Title: Macaca mulatta GART Trifunctional purine biosynthetic protein adenosine-3

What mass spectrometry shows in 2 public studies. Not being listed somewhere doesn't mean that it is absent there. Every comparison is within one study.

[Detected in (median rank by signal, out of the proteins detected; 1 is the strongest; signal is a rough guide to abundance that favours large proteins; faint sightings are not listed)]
* pituitary gland: no. 1300 of 7200 (1 study)
* thymus: no. 1500 of 6800 (1 study)
* uterus: no. 1300 of 4800 (1 study)
* liver: no. 1400 of 4900 (1 study)
* pancreas: no. 1500 of 5300 (1 study)
* adrenal gland: no. 1700 of 7100 (1 study)
* fallopian tube: no. 1800 of 6400 (1 study)
* cecum: no. 1800 of 6500 (1 study)
* stomach: no. 2000 of 6600 (1 study)
* ovary: no. 1700 of 4400 (1 study)
* seminal plasma: no. 1000 of 1600 (1 study)
* hypothalamus: no. 2000 of 6100 (1 study)
* spleen: no. 2100 of 6400 (1 study)
* femoral vein: no. 1600 of 3300 (1 study)
* heart: no. 1600 of 3300 (1 study)
* aortic arch: no. 2100 of 4800 (1 study)
* ileocecum: no. 2400 of 5300 (1 study)
* hippocampus: no. 2500 of 5800 (1 study)
* thyroid gland: no. 2400 of 5000 (1 study)
* femoral artery: no. 2000 of 3500 (1 study)
* duodenum: no. 2600 of 5900 (1 study)
* supramarginal gyrus: no. 2900 of 6200 (1 study)
* kidney: no. 2900 of 5900 (1 study)
* frontal pole: no. 3200 of 6000 (1 study)
* carotid artery: no. 3100 of 4500 (1 study)
* lung: no. 3600 of 6200 (1 study)
* skin of back: no. 3700 of 5300 (1 study)
* superior temporal gyrus: no. 4100 of 6000 (1 study)